# rapA – RNA polymerase-associated protein RapA, Escherichia coli

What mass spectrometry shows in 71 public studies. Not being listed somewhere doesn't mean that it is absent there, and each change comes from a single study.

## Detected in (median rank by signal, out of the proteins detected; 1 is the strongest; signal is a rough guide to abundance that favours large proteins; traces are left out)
cultured cells (Escherichia coli with Escherichia virus T7)	rank 140 of 2700 (1 study)
cultured cells (Escherichia coli with Escherichia phage hildybeyeler)	rank 500 of 2400 (1 study)
cultured cells	rank 460 of 1700 (59 studies, middle half 310 to 640)
cultured cells (Escherichia coli with Piromyces finnis)	rank 520 of 1600 (1 study)
biofilm	rank 750 of 2100 (2 studies, 630 to 870)
cultured cells (Escherichia coli with Eggerthella lenta)	rank 630 of 1300 (1 study)

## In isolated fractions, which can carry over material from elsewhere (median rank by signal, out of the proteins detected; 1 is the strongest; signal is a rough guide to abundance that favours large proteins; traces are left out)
cultured cells, membrane vesicles, gradient fraction 8	rank 32 of 2000 (1 study)
cultured cells, membrane vesicles	rank 33 of 1500 (1 study)
cultured cells, membrane vesicles, gradient fraction 7	rank 54 of 2000 (1 study)
cultured cells, membrane vesicles, gradient fraction 10	rank 44 of 1100 (1 study)
cultured cells, membrane vesicles, gradient fraction 11	rank 75 of 1900 (1 study)
cultured cells, protein aggregates	rank 87 of 2400 (1 study)
cultured cells, membranes	rank 84 of 2000 (1 study)
cultured cells, membrane vesicles, gradient fraction 6	rank 110 of 2000 (1 study)
cultured cells, 30S ribosomal particles	rank 87 of 1000 (1 study)
cultured cells, 20S particles	rank 100 of 1100 (1 study)
cultured cells, membrane vesicles, gradient fraction 5	rank 160 of 2000 (1 study)
cultured cells, membrane vesicles, gradient fraction 4	rank 190 of 2000 (1 study)
cultured cells, 40S particles	rank 140 of 1000 (1 study)
cultured cells, membrane vesicles, gradient fraction 3	rank 180 of 1600 (1 study)
cultured cells, 50S ribosomal particles	rank 150 of 860 (1 study)
cultured cells, insoluble fraction	rank 180 of 1100 (1 study)
cultured cells, OOPS interphase	rank 180 of 1100 (1 study)
culture medium (Escherichia phage lambda with Escherichia coli)	rank 270 of 1500 (1 study)
cultured cells, soluble high molecular weight fraction	rank 360 of 1800 (1 study)
cultured cells, inclusion bodies	rank 300 of 1100 (1 study)

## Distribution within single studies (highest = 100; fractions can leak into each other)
fractions of cultured cells: membrane vesicles 100, membrane vesicles, gradient fraction 8 99, membrane vesicles, gradient fraction 10 73, membrane vesicles, gradient fraction 7 72, down to membrane vesicles, gradient fraction 3 39
fractions of cultured cells: Tris-soluble fraction 100, Tris/SDS-soluble fraction 24

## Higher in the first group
Escherichia coli MG1655 cells grown in LB; dnaKJ deletion vs wild type: 2x (n=2)
uropathogenic Escherichia coli CFT073 cells grown in MOPS glucose minimal medium; aerobic vs anaerobic growth, wild type: 1.6x (n=3)
Escherichia coli K-12 cells growing in LB; 90 min outgrowth vs stationary phase (0 min): 4.8x (n=2)
Escherichia coli clinical isolate FI14 cultures in LB medium; recA deletion vs wild type, both treated with ciprofloxacin: 1.9x (n=6)
Escherichia coli ATCC 25922 cells grown in LB to early stationary phase; corramycin (0.125x MIC) vs DMSO: 1.8x (n=4)
Escherichia coli BW25113 cells grown in M9 minimal medium; glucose plus casamino acids vs glucose only, wild type: 2x (n=3)
Escherichia coli BW25113 cells grown in M9 minimal medium; glucose plus casamino acids vs glucose only, argR deletion: 1.6x (n=3)
Escherichia coli cells grown in M9 minimal medium; glucose plus casamino acids vs glucose only, strain LY177: 4.4x (n=3)
human SNU-C5 colorectal cancer cells; EPEC-0 infection (2 h) vs uninfected: 4.9x (n=2)
human SNU-C5 colorectal cancer cells; EPEC-1 infection (2 h) vs uninfected: 24x (n=2)
human SNU-C5 colorectal cancer cells; EPEC-2 infection (2 h) vs uninfected: 19x (n=2)
human SNU-C5 colorectal cancer cells; EPEC-1 TirAA infection (2 h) vs uninfected: 29x (n=2)

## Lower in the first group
Escherichia coli K-12 MG1655 cells; L31 deletion vs wild type: 2.2x (n=3)
Escherichia coli BW25113 cells grown anaerobically in LB with nitrate; tusA deletion vs wild type: 2x (n=3)
Escherichia coli BW25113 cells grown anaerobically in LB with nitrate; mnmA deletion vs wild type: 1.6x (n=3)
engineered formatotrophic Escherichia coli K4 strains carrying the mevalonate pathway plasmid; evolved K4Me1 vs K4e parental strain, during mevalonate production: 4.1x (n=4)
engineered formatotrophic Escherichia coli K4 strains carrying the mevalonate pathway plasmid; evolved K4Me2 vs K4e parental strain, during mevalonate production: 2.3x (n=4)
Escherichia coli cells grown in M9 minimal medium; strain LY177 vs strain BW25113, both in glucose: 2.1x (n=3)

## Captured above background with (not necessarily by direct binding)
anti-FLAG pull-downs from Escherichia coli K12 lysate with TEV elution; RpoB-SPA pull-down vs untagged K12 mock pull-down: 2100x (n=3, technical repeats)
anti-FLAG pull-downs from formaldehyde-crosslinked Escherichia coli MG1655 cultures; RpoC-3xFLAG pull-down vs no-FLAG control pull-down: 22x (n=3)
photoaffinity probe streptavidin pull-downs from Escherichia coli K-12 lysate; phosphohistidine analog probe pull-down vs methyl control probe pull-down: 3.1x (n=3)

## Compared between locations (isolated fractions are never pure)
Escherichia coli K-12 MG1655 cells grown in LB to early stationary phase; Tris/Triton X-100-soluble fraction vs Tris-soluble fraction: quantified only in Tris-soluble (n=3)
Escherichia coli K-12 MG1655 cells grown in LB to early stationary phase; Tris/SDS-soluble fraction vs Tris-soluble fraction: 4x lower (n=3)